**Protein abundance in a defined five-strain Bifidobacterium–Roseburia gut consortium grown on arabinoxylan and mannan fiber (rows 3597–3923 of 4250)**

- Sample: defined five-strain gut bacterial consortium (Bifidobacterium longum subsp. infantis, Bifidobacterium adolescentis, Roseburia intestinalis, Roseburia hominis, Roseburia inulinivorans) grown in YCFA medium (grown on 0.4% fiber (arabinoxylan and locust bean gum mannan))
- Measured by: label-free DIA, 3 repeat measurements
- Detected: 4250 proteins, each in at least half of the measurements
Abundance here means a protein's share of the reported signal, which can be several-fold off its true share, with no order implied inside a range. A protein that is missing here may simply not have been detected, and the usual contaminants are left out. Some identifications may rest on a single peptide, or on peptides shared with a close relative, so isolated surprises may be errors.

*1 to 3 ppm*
symbol,accession,description,organism
A0AAQ2U9Q5,A0AAQ2U9Q5,DUF4368 domain-containing protein,Roseburia intestinalis
A0AAQ2UBB6,A0AAQ2UBB6,MobA/VirD2-like nuclease domain-containing protein,Roseburia intestinalis
agl,A1A3R9,"Oligo-1,6-glucosidase",Bifidobacterium adolescentis
araC_1,C7GG01,Arabinose operon regulatory protein,Roseburia intestinalis
argH,B7GTN9,Argininosuccinate lyase,Bifidobacterium longum
argJ,B7GTP5,Arginine biosynthesis bifunctional protein ArgJ,Bifidobacterium longum
argS,B7GNM0,Arginine--tRNA ligase,Bifidobacterium longum
aroB,A1A1A3,Multifunctional fusion protein,Bifidobacterium adolescentis
aroQ,B7GS95,3-dehydroquinate dehydratase,Bifidobacterium longum
badC,A1A0R2,Alcohol dehydrogenase,Bifidobacterium adolescentis
BAD_0167,A0ZZR5,YbhB/YbcL family Raf kinase inhibitor-like protein,Bifidobacterium adolescentis
BAD_0173,A0ZZS1,Phosphoglycerate mutase,Bifidobacterium adolescentis
BAD_0264,A1A012,Possible oxidoreductase,Bifidobacterium adolescentis
BAD_0271,A1A019,Cell division protein,Bifidobacterium adolescentis
BAD_0380,A1A0C8,Phosphate-specific transport system accessory protein PhoU,Bifidobacterium adolescentis
BAD_0457,A1A0K5,Single-stranded DNA-binding protein,Bifidobacterium adolescentis
BAD_0562,A1A0W0,Widely conserved MoxR-like protein in magnesium chelatase family,Bifidobacterium adolescentis
BAD_0568,A1A0W6,Response regulator of two-component system,Bifidobacterium adolescentis
BAD_0636,A1A134,DUF3737 family protein,Bifidobacterium adolescentis
BAD_0654,A1A152,histidine kinase,Bifidobacterium adolescentis
BAD_0754,A1A1F2,Phosphoglycerate mutase,Bifidobacterium adolescentis
BAD_0912,A1A1W0,HAD family hydrolase,Bifidobacterium adolescentis
BAD_1001,A1A249,Peptidyl-prolyl cis-trans isomerase,Bifidobacterium adolescentis
BAD_1004,A1A252,DUF4193 domain-containing protein,Bifidobacterium adolescentis
BAD_1082,A1A2D0,Aldose 1-epimerase,Bifidobacterium adolescentis
BAD_1086,A1A2D4,ATP-grasp domain-containing protein,Bifidobacterium adolescentis
BAD_1111,A1A2F9,UvrD-like helicase ATP-binding domain-containing protein,Bifidobacterium adolescentis
BAD_1169,A1A2L7,PNPLA domain-containing protein,Bifidobacterium adolescentis
BAD_1182,A1A2N0,CRISPR-associated protein TM1801,Bifidobacterium adolescentis
BAD_1213,A1A2R1,Glutamate--cysteine ligase,Bifidobacterium adolescentis
BAD_1221,A1A2R9,CobQ/CobB/MinD/ParA nucleotide binding domain-containing protein,Bifidobacterium adolescentis
BAD_1256,A1A2V4,ABC-type amino acid transport system periplasmic component,Bifidobacterium adolescentis
BAD_1396,A1A394,Dehydrogenase or reductase protein,Bifidobacterium adolescentis
BAD_1465,A1A3G3,"Possible 2-hydroxyhepta-2,4-diene-1,7-dioate isomerase in the fumarylacetoacetate hydrolase family",Bifidobacterium adolescentis
BAD_1521,A1A3L9,Glutamine amidotransferase type-2 domain-containing protein,Bifidobacterium adolescentis
BAD_1613,A1A3W1,Thioredoxin-like fold domain-containing protein,Bifidobacterium adolescentis
bgaB,A0AAQ2Z6N3,beta-galactosidase,Roseburia intestinalis
bioA,C7GAW0,Adenosylmethionine-8-amino-7-oxononanoate aminotransferase,Roseburia intestinalis
Blon_0008,B7GSG6,DUF3566 domain-containing protein,Bifidobacterium longum
Blon_0078,B7GSN0,non-specific serine/threonine protein kinase,Bifidobacterium longum
Blon_0083,B7GSN5,FHA domain containing protein,Bifidobacterium longum
Blon_0143,B7GT49,Heat shock protein DnaJ domain protein,Bifidobacterium longum
Blon_0176,B7GT82,"Regulatory protein, LacI",Bifidobacterium longum
Blon_0179,B7GT85,YbhB/YbcL family Raf kinase inhibitor-like protein,Bifidobacterium longum
Blon_0182,B7GT88,Macrophage migration inhibitory factor,Bifidobacterium longum
Blon_0233,B7GTS1,ribose-phosphate diphosphokinase,Bifidobacterium longum
Blon_0235,B7GTS3,Single-stranded DNA-binding protein,Bifidobacterium longum
Blon_0254,B7GTU1,Orotate phosphoribosyltransferase,Bifidobacterium longum
Blon_0261,B7GTU8,GCN5-related N-acetyltransferase,Bifidobacterium longum
Blon_0267,B7GTV4,Sugar (Glycoside-Pentoside-Hexuronide) transporter,Bifidobacterium longum
Blon_0273,B7GTV8,Chorismate mutase,Bifidobacterium longum
Blon_0337,B7GU20,PfkB domain protein,Bifidobacterium longum
Blon_0352,B7GMX0,Copper oxidase,Bifidobacterium longum
Blon_0359,B7GMX7,adenosylhomocysteine nucleosidase,Bifidobacterium longum
Blon_0363,B7GMY1,Phosphate-binding protein,Bifidobacterium longum
Blon_0398,B7GN13,Acetolactate synthase small subunit,Bifidobacterium longum
Blon_0405,B7GN20,DUF3039 domain-containing protein,Bifidobacterium longum
Blon_0406,B7GN21,Aldo/keto reductase,Bifidobacterium longum
Blon_0414,B7GN29,Methicillin resistance protein,Bifidobacterium longum
Blon_0573,B7GP72,ROK family protein,Bifidobacterium longum
Blon_0651,B7GPM8,Dihydrodipicolinate synthetase,Bifidobacterium longum
Blon_0693,B7GPR7,Putative cold-shock DNA-binding domain protein,Bifidobacterium longum
Blon_0697,B7GPS1,"Two component transcriptional regulator, winged helix family",Bifidobacterium longum
Blon_0721,B7GPU5,CRM domain-containing protein,Bifidobacterium longum
Blon_0757,B7GPY1,homocysteine desulfhydrase,Bifidobacterium longum
Blon_0767,B7GPZ0,Patatin,Bifidobacterium longum
Blon_0778,B7GQ01,DivIVA domain-containing protein,Bifidobacterium longum
Blon_0834,B7GQ56,"Extracellular solute-binding protein, family 5",Bifidobacterium longum
Blon_0888,B7GQA8,Xaa-Pro aminopeptidase,Bifidobacterium longum
Blon_0896,B7GQB6,Aldose 1-epimerase,Bifidobacterium longum
Blon_0969,B7GQI8,DUF4193 domain-containing protein,Bifidobacterium longum
Blon_1054,B7GQR6,Acyl-CoA synthetase,Bifidobacterium longum
Blon_1069,B7GQT1,ABC transporter related,Bifidobacterium longum
Blon_1070,B7GQT2,Short-chain dehydrogenase/reductase SDR,Bifidobacterium longum
Blon_1166,B7GR26,Pseudouridine synthase,Bifidobacterium longum
Blon_1361,B7GRL9,FHA domain containing protein,Bifidobacterium longum
Blon_1380,B7GRN8,GCN5-related N-acetyltransferase,Bifidobacterium longum
Blon_1450,B7GRV3,Aspartate transcarbamylase regulatory subunit,Bifidobacterium longum
Blon_1453,B7GRV6,Bile salt hydrolase/transferase,Bifidobacterium longum
Blon_1454,B7GRV7,Methylenetetrahydrofolate reductase,Bifidobacterium longum
Blon_1477,B7GRX8,Glycogen synthase,Bifidobacterium longum
Blon_1535,B7GS34,Uncharacterized protein,Bifidobacterium longum
Blon_1580,B7GS79,Acyl-CoA synthetase,Bifidobacterium longum
Blon_1585,B7GS84,Histidine triad (HIT) protein,Bifidobacterium longum
Blon_1594,B7GS93,FeS assembly protein SufB,Bifidobacterium longum
Blon_1634,B7GSD3,Phosphate transport regulator,Bifidobacterium longum
Blon_1845,B7GTL1,Phosphoribosylglycinamide synthetase,Bifidobacterium longum
Blon_2126,B7GUP1,Inositol monophosphatase,Bifidobacterium longum
Blon_2174,B7GN79,"1,3-beta-galactosyl-N-acetylhexosamine phosphorylase",Bifidobacterium longum
Blon_2177,B7GN82,"Extracellular solute-binding protein, family 1",Bifidobacterium longum
Blon_2188,B7GN93,Pyridine nucleotide-disulphide oxidoreductase dimerisation region,Bifidobacterium longum
Blon_2207,B7GNB0,"Transglutaminase, N-terminal domain protein",Bifidobacterium longum
Blon_2297,B7GNJ9,Aminotransferase,Bifidobacterium longum
Blon_2305,B7GNK7,RbsD or FucU transport,Bifidobacterium longum
Blon_2306,B7GNK8,Amidohydrolase 2,Bifidobacterium longum
Blon_2337,B7GNN9,RbsD or FucU transport,Bifidobacterium longum
Blon_2362,B7GNR4,ClbS/DfsB family four-helix bundle protein,Bifidobacterium longum
Blon_2375,B7GNS4,Fumarylacetoacetate (FAA) hydrolase,Bifidobacterium longum
Blon_2425,B7GP84,Uncharacterized protein,Bifidobacterium longum
Blon_2446,B7GPA5,DUF4235 domain-containing protein,Bifidobacterium longum
Blon_2460,B7GPB9,alpha-galactosidase,Bifidobacterium longum
Blon_2477,B7GPD6,Ribonucleoside-diphosphate reductase subunit beta,Bifidobacterium longum
bmrR,A0AAQ2UB47,Multidrug-efflux transporter 1 regulator,Roseburia intestinalis
C0FPD6,C0FPD6,Abortive infection protein AbiGI,Roseburia inulinivorans
C0FQQ1,C0FQQ1,Desmoglein-4,Roseburia inulinivorans
C0FRG8,C0FRG8,DUF6017 domain-containing protein,Roseburia inulinivorans
C0FSB0,C0FSB0,Uncharacterized protein,Roseburia inulinivorans
C0FSC4,C0FSC4,HTH cro/C1-type domain-containing protein,Roseburia inulinivorans
C0FWV4,C0FWV4,Ribonuclease P protein component,Roseburia inulinivorans
C7GCW6,C7GCW6,ABC transporter ATP-binding protein YxlF,Roseburia intestinalis
cas1,C7G6C1,CRISPR-associated endonuclease Cas1,Roseburia intestinalis
cas6,C7G6C8,CRISPR-associated endoribonuclease Cas6,Roseburia intestinalis
cbiG,C7GA36,CbiG,Roseburia intestinalis
ccpA_6,A0AAQ2UCC3,Catabolite control protein A,Roseburia intestinalis
corA_2,A0AAQ2UEP6,Cobalt/magnesium transport protein CorA,Roseburia intestinalis
creC,A0AAQ2UGR0,histidine kinase,Roseburia intestinalis
crgA,A0ZZD2,Cell division protein CrgA,Bifidobacterium adolescentis
cspB,A1A0W8,Cold shock protein,Bifidobacterium adolescentis
cysB,C7G9R0,HTH-type transcriptional regulator CysB,Roseburia intestinalis
cysL,C7GB30,HTH-type transcriptional regulator CysL,Roseburia intestinalis
dapB,A1A301,4-hydroxy-tetrahydrodipicolinate reductase,Bifidobacterium adolescentis
dnaN,A0ZZA0,Beta sliding clamp,Bifidobacterium adolescentis
endolysin,C7GBY9,Lysozyme,Roseburia intestinalis
epsJ_1,A0AAQ2UE47,Glycosyltransferase EpsJ,Roseburia intestinalis
fadD2,A1A1C2,Acyl-CoA synthetase,Bifidobacterium adolescentis
fadD3,A1A1H7,Possible long-chain-fatty acid CoA ligase,Bifidobacterium adolescentis
flhB,C7GBU1,Flagellar biosynthetic protein FlhB,Roseburia intestinalis
folD,B7GT00,Bifunctional protein FolD,Bifidobacterium longum
folE,B7GP51,GTP cyclohydrolase 1,Bifidobacterium longum
ftsE,B7GUE7,Cell division ATP-binding protein FtsE,Bifidobacterium longum
ftsH,B7GP50,ATP-dependent zinc metalloprotease FtsH,Bifidobacterium longum
gatD,A0ZZL6,Lipid II isoglutaminyl synthase (glutamine-hydrolyzing) subunit GatD,Bifidobacterium adolescentis
gcvH,B7GUJ1,Glycine cleavage system H protein,Bifidobacterium longum
glgE,B7GTW7,"Alpha-1,4-glucan:maltose-1-phosphate maltosyltransferase",Bifidobacterium longum
glgP,A0ZZC8,"Alpha-1,4 glucan phosphorylase",Bifidobacterium adolescentis
gltB,A1A1E6,Glutamate synthase,Bifidobacterium adolescentis
glyS,A1A2I6,Glycine--tRNA ligase,Bifidobacterium adolescentis
gmk,B7GPW4,Guanylate kinase,Bifidobacterium longum
gyrB,A0ZZA3,DNA topoisomerase (ATP-hydrolyzing),Bifidobacterium adolescentis
ilvC2,A0ZZH9,Ketol-acid reductoisomerase (NADP(+)),Bifidobacterium adolescentis
ilvD,A1A0T7,Dihydroxy-acid dehydratase,Bifidobacterium adolescentis
lacZ_3,C7G6Z5,Beta-galactosidase,Roseburia intestinalis
leuC,A0ZZS7,3-isopropylmalate dehydratase large subunit,Bifidobacterium adolescentis
leuD,B7GNM6,3-isopropylmalate dehydratase small subunit,Bifidobacterium longum
lipO_1,A0AAQ2Z6B0,Lipoprotein LipO,Roseburia intestinalis
lspA_2,A0AAQ2UH86,Lipoprotein signal peptidase,Roseburia intestinalis
malF_1,C7GG25,Maltose/maltodextrin transport system permease protein,Roseburia intestinalis
metG,B7GP85,Methionine--tRNA ligase,Bifidobacterium longum
mglC,C7G6J2,"Branched-chain amino acid ABC transporter, permease protein",Roseburia intestinalis
moaA,C7GB24,"GTP 3',8-cyclase",Roseburia intestinalis
moaC,C7GB16,Cyclic pyranopterin monophosphate synthase,Roseburia intestinalis
murF,B7GQ74,UDP-N-acetylmuramoyl-tripeptide--D-alanyl-D-alanine ligase,Bifidobacterium longum
mutL,G2T1I4,DNA mismatch repair protein MutL,Roseburia hominis
pccB,A1A003,Propionyl-CoA carboxylase beta chain,Bifidobacterium adolescentis
pcp,B7GQS8,Pyrrolidone-carboxylate peptidase,Bifidobacterium longum
pgl,A1A127,6-phosphogluconolactonase,Bifidobacterium adolescentis
pknD,C7GF62,Serine/threonine-protein kinase PknD,Roseburia intestinalis
prfA,A1A0I9,Peptide chain release factor 1,Bifidobacterium adolescentis
proS,A1A0K4,Proline--tRNA ligase,Bifidobacterium adolescentis
psp1,A1A3B8,Hypothetical 14.5 kDa translational inhibitor protein,Bifidobacterium adolescentis
purK,A1A0R4,N5-carboxyaminoimidazole ribonucleotide synthase,Bifidobacterium adolescentis
pyrI,A1A1F8,Aspartate carbamoyltransferase regulatory chain,Bifidobacterium adolescentis
pyrK,A1A1G1,Probable dihydroorotate dehydrogenase electron transfer subunit,Bifidobacterium adolescentis
recX,C7GCA0,Regulatory protein RecX,Roseburia intestinalis
resE_1,C7GB78,histidine kinase,Roseburia intestinalis
rhgT,C7G7L7,Rhamnogalacturonan acetylesterase RhgT,Roseburia intestinalis
RHOM_00075,G2SZG6,Cupin type-2 domain-containing protein,Roseburia hominis
RHOM_00145,G2SZ00,Acetyl esterase,Roseburia hominis
RHOM_00170,G2SZ05,VTC domain-containing protein,Roseburia hominis
RHOM_00515,G2SZH6,Stage 0 sporulation protein A homolog,Roseburia hominis
RHOM_00560,G2SZI5,Putative regulatory components of sensory transduction system,Roseburia hominis
RHOM_01000,G2SZ88,Cell surface protein,Roseburia hominis
RHOM_01260,G2SZD7,Methyl-accepting transducer domain-containing protein,Roseburia hominis
RHOM_01325,G2SZF0,Cys-tRNA(Pro)/Cys-tRNA(Cys) deacylase,Roseburia hominis
RHOM_01350,G2SZQ8,"Two-component system, PleD related family, response regulator",Roseburia hominis
RHOM_01755,G2T0E1,"ABC transporter, ATP-binding protein",Roseburia hominis
RHOM_01765,G2SY39,HTH cro/C1-type domain-containing protein,Roseburia hominis
RHOM_01915,G2T0H3,Uncharacterized protein,Roseburia hominis
RHOM_01985,G2T0I7,ABC transporter ATP-binding protein,Roseburia hominis
RHOM_02310,G2T1U0,tRNA nucleotidyltransferase (CCA-adding enzyme),Roseburia hominis
RHOM_02575,G2SZZ3,Glycosyltransferase,Roseburia hominis
RHOM_02625,G2T003,TFIIB-type zinc ribbon-containing protein,Roseburia hominis
RHOM_03060,G2T0Q2,ABC transporter related protein,Roseburia hominis
RHOM_03155,G2T0S1,Extracellular endo-alpha-(1->5)-L-arabinanase C-terminal domain-containing protein,Roseburia hominis
RHOM_03485,G2T234,Cd(2+)-exporting ATPase,Roseburia hominis
RHOM_03700,G2T067,Hydrolase,Roseburia hominis
RHOM_03840,G2T095,"RNA polymerase sigma-70 factor, ECF subfamily protein",Roseburia hominis
RHOM_04375,G2T103,DUF3800 domain-containing protein,Roseburia hominis
RHOM_04380,G2T104,HEPN domain-containing protein,Roseburia hominis
RHOM_04415,G2T111,Uncharacterized protein,Roseburia hominis
RHOM_05045,G2T159,cysteine-S-conjugate beta-lyase,Roseburia hominis
RHOM_05395,G2T2H5,Beta-ureidopropionase,Roseburia hominis
RHOM_05445,G2T2I5,Ribosomal RNA small subunit methyltransferase E,Roseburia hominis
RHOM_05810,G2SWJ7,Cellobiose-phosphorylase,Roseburia hominis
RHOM_06680,G2T2S0,Metal dependent hydrolase,Roseburia hominis
RHOM_06850,G2T2V4,Methyl-accepting chemotaxis protein,Roseburia hominis
RHOM_06880,G2T3C2,Glycogen operon protein GlgX,Roseburia hominis
RHOM_06965,G2T3D7,Uncharacterized protein,Roseburia hominis
RHOM_07125,G2T3G9,Nitrogen regulatory protein P-II,Roseburia hominis
RHOM_07270,G2T3J6,ATP-dependent DNA helicase RecG,Roseburia hominis
RHOM_07365,G2SWR0,Competence damage-inducible protein A,Roseburia hominis
RHOM_07410,G2SWR9,RNA pseudouridylate synthase,Roseburia hominis
RHOM_08255,G2T2Y8,Uncharacterized protein,Roseburia hominis
RHOM_08535,G2T3K6,Putative PHP domain-containing protein,Roseburia hominis
RHOM_08905,G2SWX8,MarR family transcriptional regulator,Roseburia hominis
RHOM_08990,G2SWZ5,Periplasmic binding protein,Roseburia hominis
RHOM_09665,G2SXD0,"Putative phosphatase, HAD family protein",Roseburia hominis
RHOM_09715,G2SXL7,ABC transporter permease,Roseburia hominis
RHOM_09770,G2SXM8,Signal peptidase I,Roseburia hominis
RHOM_09900,G2SXQ4,Cell wall binding domain-containing protein,Roseburia hominis
RHOM_10450,G2T3A7,Addiction module antitoxin,Roseburia hominis
RHOM_10710,G2T3W4,RiboL-PSP-HEPN domain-containing protein,Roseburia hominis
RHOM_10720,G2T3W6,Uncharacterized protein,Roseburia hominis
RHOM_10835,G2T3Y9,C-terminus restriction endonuclease Mrr,Roseburia hominis
RHOM_10910,G2T404,DUF1836 domain-containing protein,Roseburia hominis
RHOM_11245,G2SXK0,Flagellar hook-associated protein 2 C-terminal domain-containing protein,Roseburia hominis
RHOM_11570,G2SXZ6,Adaptor protein MecA,Roseburia hominis
RHOM_11815,G2T426,Replication-associated recombination protein A,Roseburia hominis
RHOM_11920,G2T447,Glycosyl transferase family 2,Roseburia hominis
RHOM_11990,G2T461,Diaminopimelate decarboxylase,Roseburia hominis
RHOM_12040,G2T471,ABC transporter ATP-binding protein/permease,Roseburia hominis
RHOM_12125,G2T545,Novel STAND NTPase 5 domain-containing protein,Roseburia hominis
RHOM_12250,G2T570,Exopolysaccharide biosynthesis polyprenyl glycosylphosphotransferase,Roseburia hominis
RHOM_12400,G2T5A0,YbbR family protein,Roseburia hominis
RHOM_12550,G2SY30,Uncharacterized protein,Roseburia hominis
RHOM_12750,G2SY70,Flagellar protein,Roseburia hominis
RHOM_12885,G2SY97,Putative short-chain dehydrogenases/reductase,Roseburia hominis
RHOM_13065,G2T4B6,Uncharacterized protein,Roseburia hominis
RHOM_13275,G2T4F6,DUF2971 domain-containing protein,Roseburia hominis
RHOM_14235,G2T4I6,LD-carboxypeptidase family protein,Roseburia hominis
RHOM_14265,G2T4J2,ABC3 transporter permease C-terminal domain-containing protein,Roseburia hominis
RHOM_14705,G2T5Q1,Pyruvate kinase,Roseburia hominis
RHOM_14805,G2T5S1,Nickel import system ATP-binding protein NikD,Roseburia hominis
RHOM_14900,G2SYI9,N-acetyltransferase domain-containing protein,Roseburia hominis
RHOM_14905,G2SYJ0,HTH marR-type domain-containing protein,Roseburia hominis
RHOM_14915,G2SYJ2,choloylglycine hydrolase,Roseburia hominis
RHOM_15565,G2T4U1,Stage 0 sporulation protein A homolog,Roseburia hominis
RHOM_15860,G2T5X0,Flagellar hook-length control protein-like C-terminal domain-containing protein,Roseburia hominis
RHOM_16015,G2T601,Phosphoglycerate mutase,Roseburia hominis
RHOM_16615,G2T4Y8,Replicative DNA helicase,Roseburia hominis
RHOM_16705,G2T506,DNA polymerase III subunit delta',Roseburia hominis
RHOM_16725,G2T510,MobA-like NTP transferase domain-containing protein,Roseburia hominis
RHOM_16765,G2T518,Uncharacterized protein,Roseburia hominis
RHOM_16835,G2T532,Riboflavin synthase,Roseburia hominis
RHOM_16840,G2T533,Riboflavin biosynthesis protein RibD,Roseburia hominis
RHOM_16860,G2T537,DUF4446 family protein,Roseburia hominis
RIL182_00349,A0AAQ2Z8M1,Transposase IS4-like domain-containing protein,Roseburia intestinalis
RIL182_00448,C7GB76,Helix-turn-helix domain-containing protein,Roseburia intestinalis
RIL182_00571,A0AAQ2Z6A9,DUF4250 domain-containing protein,Roseburia intestinalis
RIL182_00612,C7G5A6,DUF2179 domain-containing protein,Roseburia intestinalis
RIL182_00746,C7G9K1,Glucosyl transferase GtrII,Roseburia intestinalis
RIL182_00869,C7GDV5,Putative sensor histidine kinase VirS,Roseburia intestinalis
RIL182_01073,C7G6I8,Periplasmic binding protein domain-containing protein,Roseburia intestinalis
RIL182_01209,A0AAQ2UA44,ABC3 transporter permease C-terminal domain-containing protein,Roseburia intestinalis
RIL182_01248,C7GDS8,Transglutaminase-like domain-containing protein,Roseburia intestinalis
RIL182_01277,A0AAQ2UBA5,Helicase ATP-binding domain-containing protein,Roseburia intestinalis
RIL182_01283,C7GDN5,AlgX/AlgJ SGNH hydrolase-like domain-containing protein,Roseburia intestinalis
RIL182_01388,C7GGN3,N-acetylmuramoyl-L-alanine amidase,Roseburia intestinalis
RIL182_01451,C7GF87,Helix-turn-helix conjugative transposon-like domain-containing protein,Roseburia intestinalis
RIL182_01466,C7GF71,VWA-like domain-containing protein,Roseburia intestinalis
RIL182_01565,C7G7I4,Transposase,Roseburia intestinalis
RIL182_01645,C7G7Y0,Spo0E like sporulation regulatory protein,Roseburia intestinalis
RIL182_01682,A0AAQ2Z682,Uncharacterized protein,Roseburia intestinalis
RIL182_01774,A0AAQ2Z6A4,Adenosylcobinamide kinase,Roseburia intestinalis
RIL182_01796,C7GFG8,Uncharacterized protein,Roseburia intestinalis
RIL182_01866,A0AAQ2UCD7,DUF2383 domain-containing protein,Roseburia intestinalis
RIL182_01951,C7GE88,Ferredoxin--NADP reductase,Roseburia intestinalis
RIL182_01970,A0AAQ2Z7H7,Uncharacterized protein,Roseburia intestinalis
RIL182_01989,C7GH88,Uncharacterized protein,Roseburia intestinalis
RIL182_02237,C7GBZ8,Tail assembly chaperone,Roseburia intestinalis
RIL182_02260,C7GC20,"YqfB-like protein of E. coli, ASCH domain",Roseburia intestinalis
RIL182_02261,A0AAQ2UBS8,Uncharacterized protein,Roseburia intestinalis
RIL182_02262,C7GC21,Restriction alleviation protein Lar,Roseburia intestinalis
RIL182_02268,C7GC26,DUF551 domain-containing protein,Roseburia intestinalis
RIL182_02292,C7GC50,"Putative toxin-antitoxin system, toxin component",Roseburia intestinalis
RIL182_02304,C7GC62,Bacterial Ig-like domain-containing protein,Roseburia intestinalis
RIL182_02325,A0AAQ2UCH1,DUF5716 domain-containing protein,Roseburia intestinalis
RIL182_02394,C7GA27,Uncharacterized protein,Roseburia intestinalis
RIL182_02399,C7GA21,Divergent AAA domain protein,Roseburia intestinalis
RIL182_02406,A0AAQ2UDH3,YcxB-like protein domain-containing protein,Roseburia intestinalis
RIL182_02409,C7G9Z7,Solute-binding protein,Roseburia intestinalis
RIL182_02429,A0AAQ2UFE6,PcfB family protein,Roseburia intestinalis
RIL182_02975,A0AAQ2UG60,HNH nuclease domain-containing protein,Roseburia intestinalis
RIL182_03014,C7GGF6,UPF0102 protein RIL182_03014,Roseburia intestinalis
RIL182_03141,A0AAQ2Z7V7,alpha-L-rhamnosidase,Roseburia intestinalis
RIL182_03242,C7G799,Glucosyl transferase II,Roseburia intestinalis
RIL182_03331,C7GF32,LiaF transmembrane domain-containing protein,Roseburia intestinalis
RIL182_03348,C7G8S0,NADH oxidase,Roseburia intestinalis
RIL182_03381,C7G8N2,Extracellular exo-alpha-(1->5)-L-arabinofuranosidase,Roseburia intestinalis
RIL182_03459,C7G8E4,Uncharacterized protein,Roseburia intestinalis
RIL182_03494,C7G8A1,AB hydrolase-1 domain-containing protein,Roseburia intestinalis
RIL182_03522,C7G872,Uncharacterized protein,Roseburia intestinalis
RIL182_03713,C7GBF6,Radical SAM domain protein,Roseburia intestinalis
RIL182_03894,A0AAQ2UFZ8,Flagellar protein FliS,Roseburia intestinalis
RIL182_03966,A0AAQ2UGX9,Uncharacterized protein,Roseburia intestinalis
rluD_2,C7GBX5,Pseudouridine synthase,Roseburia intestinalis
rmlCD,A1A3K6,dTDP-4-dehydrorhamnose reductase,Bifidobacterium adolescentis
ROSEINA2194_00089,C0FMZ5,DNA topoisomerase (ATP-hydrolyzing),Roseburia inulinivorans
ROSEINA2194_00274,C0FNH6,choloylglycine hydrolase,Roseburia inulinivorans
ROSEINA2194_00803,C0FPZ9,Glutamate dehydrogenase,Roseburia inulinivorans
rpe,A1A1J1,Ribulose-phosphate 3-epimerase,Bifidobacterium adolescentis
rpfG_3,C7G6F2,Cyclic di-GMP phosphodiesterase response regulator RpfG,Roseburia intestinalis
rph,B7GN26,Ribonuclease PH,Bifidobacterium longum
rsfS,A1A1R8,Ribosomal silencing factor RsfS,Bifidobacterium adolescentis
sbp,C7G8G6,Sulfate-binding protein,Roseburia intestinalis
serC,A1A0D1,phosphoserine transaminase,Bifidobacterium adolescentis
sigA,B7GQH9,RNA polymerase sigma factor SigA,Bifidobacterium longum
sleB_2,C7GA10,Cell Wall Hydrolase,Roseburia intestinalis
smpB,B7GUE4,SsrA-binding protein,Bifidobacterium longum
ssb,A1A3I0,Single-stranded DNA-binding protein,Bifidobacterium adolescentis
thiD,A1A2J4,Phosphomethylpyrimidine kinase,Bifidobacterium adolescentis
thrB,B7GNL7,Homoserine kinase,Bifidobacterium longum
tilS,C7G8G2,tRNA(Ile)-lysidine synthase,Roseburia intestinalis
topB_6,A0AAQ2UFL2,DNA topoisomerase 3,Roseburia intestinalis
trpB,C7G855,Tryptophan synthase beta chain,Roseburia intestinalis
ugpA,A1A1L4,Probable UTP-glucose-1-phosphate uridylyltransferase,Bifidobacterium adolescentis
walK_1,A0AAQ2Z7W6,histidine kinase,Roseburia intestinalis
walK_4,C7G938,histidine kinase,Roseburia intestinalis
xpt,B7GSB6,Xanthine phosphoribosyltransferase,Bifidobacterium longum
xseB,B7GPI8,Exodeoxyribonuclease 7 small subunit,Bifidobacterium longum
xynB_1,C7G924,Beta-xylosidase,Roseburia intestinalis
yabP,C7G8F6,Spore protein YabP,Roseburia intestinalis
ycdT_2,A0AAQ2UH28,Diguanylate cyclase YcdT,Roseburia intestinalis
ycjO,A0AAQ2UB16,Inner membrane ABC transporter permease protein YcjO,Roseburia intestinalis
yckI,A1A2V8,Similar to glutamine ABC transporter (ATP-binding protein),Bifidobacterium adolescentis
yteP_8,C7G904,"ABC transporter, permease protein",Roseburia intestinalis
yxcA,A1A2R2,Activase,Bifidobacterium adolescentis